psaA, Photosystem I P700 chlorophyll a apoprotein A1, Chlamydomonas reinhardtii

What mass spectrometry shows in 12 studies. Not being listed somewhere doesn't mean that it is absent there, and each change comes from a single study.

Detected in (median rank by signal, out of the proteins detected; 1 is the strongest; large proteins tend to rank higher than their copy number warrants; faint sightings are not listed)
• cultured cells [#36 of 1900 (9 studies, middle half 28 to 47)]

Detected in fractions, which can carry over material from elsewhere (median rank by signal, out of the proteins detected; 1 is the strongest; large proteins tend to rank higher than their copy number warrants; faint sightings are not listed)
• cultured cells, thylakoids [#9 of 2200 (1 study)]
• cultured cells, membranes [#10 of 1800 (1 study)]
• thylakoids, BN-PAGE gel region [#13 of 820 (1 study)]
• chloroplasts, thylakoid membranes [#24 of 380 (1 study)]

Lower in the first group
• high light for 24 h vs normal light, in Chlamydomonas reinhardtii cells grown photoautotrophically in TP medium (strains CC-124, CC-125 and CC-4375 IFT46::YFP): 1.9x (n=12)